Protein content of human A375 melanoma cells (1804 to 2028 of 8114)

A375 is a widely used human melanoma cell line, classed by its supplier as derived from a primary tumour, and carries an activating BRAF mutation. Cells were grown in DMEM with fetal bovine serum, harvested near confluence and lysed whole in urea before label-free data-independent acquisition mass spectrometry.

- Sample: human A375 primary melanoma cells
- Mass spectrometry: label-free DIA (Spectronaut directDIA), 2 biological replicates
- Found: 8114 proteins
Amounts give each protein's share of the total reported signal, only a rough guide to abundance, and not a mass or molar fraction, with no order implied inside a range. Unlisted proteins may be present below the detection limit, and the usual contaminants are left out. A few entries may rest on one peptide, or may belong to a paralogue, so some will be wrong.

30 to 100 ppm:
Protein AATF (AATF) [Q9NY61]; ATP-binding cassette sub-family F member 1 (ABCF1) [Q8NE71]; ATP-binding cassette sub-family F member 2 (ABCF2) [Q9UG63]; Short/branched chain specific acyl-CoA dehydrogenase, mitochondrial (ACADSB) [P45954]; Long-chain-fatty-acid--CoA ligase 4 (ACSL4) [O60488]; Acetyl-coenzyme A synthetase, cytoplasmic (ACSS2) [Q9NR19]; S-adenosylhomocysteine hydrolase-like protein 1 (AHCYL1) [O43865]; RAC-gamma serine/threonine-protein kinase (AKT3) [Q9Y243]; Methylmalonate-semialdehyde/malonate-semialdehyde dehydrogenase [acylating], mitochondrial (ALDH6A1) [Q02252]; AP-3 complex subunit delta-1 (AP3D1) [O14617]; RNA helicase aquarius (AQR) [O60306]; Ankyrin repeat and SOCS box protein 9 (ASB9) [Q96DX5]; Probable bifunctional dTTP/UTP pyrophosphatase/methyltransferase protein (ASMTL) [O95671]; Calcium-transporting ATPase type 2C member 1 (ATP2C1) [P98194]; ATP synthase F(0) complex subunit j, mitochondrial (ATP5MJ) [P56378]; V-type proton ATPase subunit d 1 (ATP6V0D1) [P61421]; Galactosylgalactosylxylosylprotein 3-beta-glucuronosyltransferase 3 (B3GAT3) [O94766]; Golgi-resident adenosine 3',5'-bisphosphate 3'-phosphatase (BPNT2) [Q9NX62]; BRO1 domain-containing protein BROX (BROX) [Q5VW32]; eIF5-mimic protein 2 (BZW1) [Q7L1Q6].
Coiled-coil domain-containing protein 12 (CCDC12) [Q8WUD4]; Copper chaperone for superoxide dismutase (CCS) [O14618]; CD59 glycoprotein (CD59) [P13987]; Cell division control protein 42 homolog (CDC42) [P60953]; Cyclin-dependent kinase 9 (CDK9) [P50750]; Cell surface hyaluronidase CEMIP2 (CEMIP2) [Q9UHN6]; Cofilin-2 (CFL2) [Q9Y281]; Chromosome alignment-maintaining phosphoprotein 1 (CHAMP1) [Q96JM3]; Charged multivesicular body protein 2a (CHMP2A) [O43633]; Cysteine and histidine-rich domain-containing protein 1 (CHORDC1) [Q9UHD1]; COX assembly mitochondrial protein 2 homolog (CMC2) [Q9NRP2]; CKLF-like MARVEL transmembrane domain-containing protein 3 (CMTM3) [Q96MX0]; Calponin-3 (CNN3) [Q15417]; COP9 signalosome complex subunit 5 (COPS5) [Q92905]; COP9 signalosome complex subunit 6 (COPS6) [Q7L5N1]; Serine/threonine-protein phosphatase CPPED1 (CPPED1) [Q9BRF8]; Dihydropyrimidinase-related protein 1 (CRMP1) [Q14194]; Chondroitin sulfate proteoglycan 4 (CSPG4) [Q6UVK1]; Cysteine and glycine-rich protein 1 (CSRP1) [P21291]; Cleavage stimulation factor subunit 3 (CSTF3) [Q12996].
Cancer/testis antigen family 45 member A8 (CT45A8/CT45A9/CT45A2) [P0DMV1]; Catenin beta-1 (CTNNB1) [P35222]; Cullin-3 (CUL3) [Q13618]; Cullin-4B (CUL4B) [Q13620]; NADH-cytochrome b5 reductase 1 (CYB5R1) [Q9UHQ9]; DCN1-like protein 1 (DCUN1D1) [Q96GG9]; Probable ATP-dependent RNA helicase DDX56 (DDX56) [Q9NY93]; Diablo IAP-binding mitochondrial protein (DIABLO) [Q9NR28]; DnaJ homolog subfamily C member 3 (DNAJC3) [Q13217]; Deoxynucleotidyltransferase terminal-interacting protein 2 (DNTTIP2) [Q5QJE6]; Zinc finger protein ubi-d4 (DPF2) [Q92785]; Dipeptidyl peptidase 2 (DPP7) [Q9UHL4]; Elongation factor 1-alpha 2 (EEF1A2) [Q05639]; EH domain-containing protein 3 (EHD3) [Q9NZN3]; Translation initiation factor eIF2B subunit gamma (EIF2B3) [Q9NR50]; Echinoderm microtubule-associated protein-like 4 (EML4) [Q9HC35]; Endoplasmic reticulum-Golgi intermediate compartment protein 3 (ERGIC3) [Q9Y282]; Exosome complex component CSL4 (EXOSC1) [Q9Y3B2]; Fumarylacetoacetase (FAH) [P16930]; Protein FAM114A2 (FAM114A2) [Q9NRY5].
Peptidyl-prolyl cis-trans isomerase FKBP8 (FKBP8) [Q14318]; Protein FRG2 (FRG2) [Q64ET8]; Alpha-ketoglutarate-dependent dioxygenase FTO (FTO) [Q9C0B1]; Transcriptional repressor p66-alpha (GATAD2A) [Q86YP4]; Lysosomal acid glucosylceramidase (GBA1) [P04062]; 2-amino-3-ketobutyrate coenzyme A ligase, mitochondrial (GCAT) [O75600]; GDP-L-fucose synthase (GFUS) [Q13630]; Guanine nucleotide-binding protein G(o) subunit alpha (GNAO1) [P09471]; Guanine nucleotide-binding protein G(I)/G(S)/G(O) subunit gamma-2 (GNG2) [P59768]; Golgin subfamily A member 4 (GOLGA4) [Q13439]; G-patch domain and KOW motifs-containing protein (GPKOW) [Q92917]; Transmembrane glycoprotein NMB (GPNMB) [Q14956]; Retinoic acid-induced protein 3 (GPRC5A) [Q8NFJ5]; COP9 signalosome complex subunit 1 (GPS1) [Q13098]; Glycogen synthase kinase-3 beta (GSK3B) [P49841]; General transcription factor IIF subunit 2 (GTF2F2) [P13984]; General transcription factor 3C polypeptide 4 (GTF3C4) [Q9UKN8]; Glycogenin-1 (GYG1) [P46976]; Hepatocyte growth factor-regulated tyrosine kinase substrate (HGS) [O14964]; 3-hydroxyisobutyryl-CoA hydrolase, mitochondrial (HIBCH) [Q6NVY1].
High mobility group protein B3 (HMGB3) [O15347]; Very-long-chain 3-oxoacyl-CoA reductase (HSD17B12) [Q53GQ0]; Immunoglobulin-binding protein 1 (IGBP1) [P78318]; Integrin-linked kinase-associated serine/threonine phosphatase 2C (ILKAP) [Q9H0C8]; Phosphatidylinositol 3,4,5-trisphosphate 5-phosphatase 2 (INPPL1) [O15357]; Interferon regulatory factor 2-binding protein 1 (IRF2BP1) [Q8IU81]; Inositol 1,4,5-trisphosphate-gated calcium channel ITPR2 (ITPR2) [Q14571]; Protein ITPRID2 (ITPRID2) [P28290]; Lysine-specific histone demethylase 1A (KDM1A) [O60341]; Kinesin light chain 4 (KLC4) [Q9NSK0]; Inactive histone-lysine N-methyltransferase 2E (KMT2E) [Q8IZD2]; KRR1 small subunit processome component homolog (KRR1) [Q13601]; Lysosome-associated membrane glycoprotein 2 (LAMP2) [P13473]; DNA ligase 3 (LIG3) [P49916]; Lysyl oxidase homolog 4 (LOXL4) [Q96JB6]; Protein LRATD2 (LRATD2) [Q96KN1]; Alpha-2-macroglobulin receptor-associated protein (LRPAP1) [P30533]; U6 snRNA-associated Sm-like protein LSm5 (LSM5) [Q9Y4Y9]; Core histone macro-H2A.2 (MACROH2A2) [Q9P0M6]; Mitogen-activated protein kinase 3 (MAPK3) [P27361].
Nucleotidyltransferase MB21D2 (MB21D2) [Q8IYB1]; Methionine aminopeptidase 2 (METAP2) [P50579]; Mitochondrial fission factor (MFF) [Q9GZY8]; Glutathione S-transferase 3, mitochondrial (MGST3) [O14880]; Malectin (MLEC) [Q14165]; MOB kinase activator 1B (MOB1B/MOB1A) [Q7L9L4]; Mannose-P-dolichol utilization defect 1 protein (MPDU1) [O75352]; Myosin phosphatase Rho-interacting protein (MPRIP) [Q6WCQ1]; Large ribosomal subunit protein uL13m (MRPL13) [Q9BYD1]; Large ribosomal subunit protein uL18m (MRPL18) [Q9H0U6]; Large ribosomal subunit protein bL21m (MRPL21) [Q7Z2W9]; Large ribosomal subunit protein uL24m (MRPL24) [Q96A35]; Large ribosomal subunit protein mL37 (MRPL37) [Q9BZE1]; Large ribosomal subunit protein mL39 (MRPL39) [Q9NYK5]; Large ribosomal subunit protein mL45 (MRPL45) [Q9BRJ2]; Small ribosomal subunit protein mS40 (MRPS18B) [Q9Y676]; Small ribosomal subunit protein mS26 (MRPS26) [Q9BYN8]; Small ribosomal subunit protein bS1m (MRPS28) [Q9Y2Q9]; Small ribosomal subunit protein uS5m (MRPS5) [P82675]; Small ribosomal subunit protein bS6m (MRPS6) [P82932].
RNA-binding protein Musashi homolog 2 (MSI2) [Q96DH6]; Protein misato homolog 1 (MSTO1) [Q9BUK6]; NADH-ubiquinone oxidoreductase chain 3 (MT-ND3) [P03897]; NADH-ubiquinone oxidoreductase chain 6 (MT-ND6) [P03923]; Metaxin-1 (MTX1) [Q13505]; N-acetyl-D-glucosamine kinase (NAGK) [Q9UJ70]; NADH dehydrogenase [ubiquinone] iron-sulfur protein 6, mitochondrial (NDUFS6) [O75380]; Nuclear factor NF-kappa-B p100 subunit (NFKB2) [Q00653]; Na(+)/H(+) exchange regulatory cofactor NHE-RF1 (NHERF1) [O14745]; MKI67 FHA domain-interacting nucleolar phosphoprotein (NIFK) [Q9BYG3]; Nucleolar complex protein 3 homolog (NOC3L) [Q8WTT2]; Nucleolar complex protein 4 homolog (NOC4L) [Q9BVI4]; Nucleolar protein 10 (NOL10) [Q9BSC4]; Nucleolar protein 11 (NOL11) [Q9H8H0]; Neuronal PAS domain-containing protein 2 (NPAS2) [Q99743]; Nucleoplasmin-3 (NPM3) [O75607]; GTPase NRas (NRAS) [P01111]; Nuclear pore complex protein Nup153 (NUP153) [P49790]; Nucleoporin Nup37 (NUP37) [Q8NFH4]; Nucleoporin Nup43 (NUP43) [Q8NFH3].
Osteoclast-stimulating factor 1 (OSTF1) [Q92882]; Prolyl 3-hydroxylase 1 (P3H1) [Q32P28]; p21-activated protein kinase-interacting protein 1 (PAK1IP1) [Q9NWT1]; Protein PALS2 (PALS2) [Q9NZW5]; Poly(rC)-binding protein 3 (PCBP3) [P57721]; Programmed cell death protein 4 (PDCD4) [Q53EL6]; Astrocytic phosphoprotein PEA-15 (PEA15) [Q15121]; Membrane-associated progesterone receptor component 1 (PGRMC1) [O00264]; Perilipin-2 (PLIN2) [Q99541]; Procollagen-lysine,2-oxoglutarate 5-dioxygenase 1 (PLOD1) [Q02809]; DNA-directed RNA polymerase II subunit RPB3 (POLR2C) [P19387]; Liprin-beta-1 (PPFIBP1) [Q86W92]; Protein phosphatase 1B (PPM1B) [O75688]; Protein phosphatase 1F (PPM1F) [P49593]; Nuclear inhibitor of protein phosphatase 1 (PPP1R8) [Q12972]; Serine/threonine-protein phosphatase 2A catalytic subunit alpha isoform (PPP2CA) [P67775]; Proline-rich protein PRCC (PRCC) [Q92733]; Serine/threonine-protein kinase PRP4 homolog (PRP4K) [Q13523]; Pumilio homolog 3 (PUM3) [Q15397]; Transcriptional regulator protein Pur-beta (PURB) [Q96QR8].
Paxillin (PXN) [P49023]; Pyrroline-5-carboxylate reductase 3 (PYCR3) [Q53H96]; Queuine tRNA-ribosyltransferase catalytic subunit 1 (QTRT1) [Q9BXR0]; Double-strand-break repair protein rad21 homolog (RAD21) [O60216]; mRNA export factor RAE1 (RAE1) [P78406]; Retinoblastoma-binding protein 5 (RBBP5) [Q15291]; Histone-binding protein RBBP7 (RBBP7) [Q16576]; RCC1-like G exchanging factor-like protein (RCC1L) [Q96I51]; E3 ubiquitin-protein ligase RNF123 (RNF123) [Q5XPI4]; E3 ubiquitin-protein ligase RNF126 (RNF126) [Q9BV68]; Small ribosomal subunit protein uS14 (RPS29) [P62273]; RRP15-like protein (RRP15) [Q9Y3B9]; Ribosomal RNA-processing protein 8 (RRP8) [O43159]; Ras suppressor protein 1 (RSU1) [Q15404]; Protein S100-B (S100B) [P04271]; Protein transport protein Sec24A (SEC24A) [O95486]; Glia-derived nexin (SERPINE2) [P07093]; Tricarboxylate transport protein, mitochondrial (SLC25A1) [P53007]; SWI/SNF-related matrix-associated actin-dependent regulator of chromatin subfamily B member 1 (SMARCB1) [Q12824]; Structural maintenance of chromosomes protein 2 (SMC2) [O95347].
Nonsense-mediated mRNA decay factor SMG7 (SMG7) [Q92540]; Small integral membrane protein 20 (SMIM20) [Q8N5G0]; Sorting nexin-9 (SNX9) [Q9Y5X1]; C-Jun-amino-terminal kinase-interacting protein 4 (SPAG9) [O60271]; SPRY domain-containing protein 4 (SPRYD4) [Q8WW59]; Signal recognition particle receptor subunit beta (SRPRB) [Q9Y5M8]; Serine/arginine-rich splicing factor 4 (SRSF4) [Q08170]; Translocon-associated protein subunit alpha (SSR1) [P43307]; Alpha-N-acetylgalactosaminide alpha-2,6-sialyltransferase 1 (ST6GALNAC1) [Q9NSC7]; Signal transducer and activator of transcription 1-alpha/beta (STAT1) [P42224]; Serine/threonine-protein kinase 10 (STK10) [O94804]; Small ubiquitin-related modifier 1 (SUMO1) [P63165]; Nesprin-2 (SYNE2) [Q8WXH0]; Transgelin-3 (TAGLN3) [Q9UI15]; Protein TANC2 (TANC2) [Q9HCD6]; F-box-like/WD repeat-containing protein TBL1X (TBL1X) [O60907]; Acyl-coenzyme A thioesterase THEM4 (THEM4) [Q5T1C6]; THUMP domain-containing protein 1 (THUMPD1) [Q9NXG2]; Mitochondrial import inner membrane translocase subunit Tim8 A (TIMM8A) [O60220]; Mitochondrial import inner membrane translocase subunit Tim9 (TIMM9) [Q9Y5J7].
Transmembrane emp24 domain-containing protein 4 (TMED4) [Q7Z7H5]; Transmembrane protein 126A (TMEM126A) [Q9H061]; Transmembrane protein 179B (TMEM179B) [Q7Z7N9]; Telomerase RNA component interacting RNase (TRIR) [Q9BQ61]; CCA tRNA nucleotidyltransferase 1, mitochondrial (TRNT1) [Q96Q11]; Tetraspanin-13 (TSPAN13) [O95857]; Pre-rRNA-processing protein TSR1 homolog (TSR1) [Q2NL82]; Twinfilin-1 (TWF1) [Q12792]; Alpha-taxilin (TXLNA) [P40222]; Thioredoxin reductase 2, mitochondrial (TXNRD2) [Q9NNW7]; Ubiquitin-conjugating enzyme E2 D1 (UBE2D1/UBE2D4) [P51668]; Protein unc-45 homolog A (UNC45A) [Q9H3U1]; Ubiquitin carboxyl-terminal hydrolase 11 (USP11) [P51784]; Ubiquitin carboxyl-terminal hydrolase 44 (USP44) [Q9H0E7]; Ubiquitin carboxyl-terminal hydrolase 9X (USP9X) [Q93008]; Vesicle-associated membrane protein 3 (VAMP3) [Q15836]; Vesicle-associated membrane protein-associated protein A (VAPA) [Q9P0L0]; Vasodilator-stimulated phosphoprotein (VASP) [P50552]; Vacuolar protein-sorting-associated protein 25 (VPS25) [Q9BRG1]; Vacuolar protein sorting-associated protein 52 homolog (VPS52) [Q8N1B4].
Actin nucleation-promoting factor WASL (WASL) [O00401]; WD repeat-containing protein 75 (WDR75) [Q8IWA0]; Exportin-7 (XPO7) [Q9UIA9]; Zinc finger CCCH-type antiviral protein 1 (ZC3HAV1) [Q7Z2W4]; Zinc finger protein 385A (ZNF385A) [Q96PM9].